Dedicator of cytokinesis 9 (DOCK9) in Gallus gallus [A0A1D5P0V2]

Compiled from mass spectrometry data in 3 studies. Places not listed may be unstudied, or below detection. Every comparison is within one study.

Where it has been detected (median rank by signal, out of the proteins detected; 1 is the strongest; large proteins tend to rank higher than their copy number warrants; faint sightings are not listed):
* bursa of Fabricius (Gallus gallus with Reticuloendotheliosis virus) | rank 3000 of 5600 (1 study)
* brain | rank 3800 of 6300 (1 study)

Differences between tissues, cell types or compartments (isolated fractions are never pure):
* migrasomes (collagen) vs cell body — Gallus gallus embryo cells — 1.4-fold higher (n=3)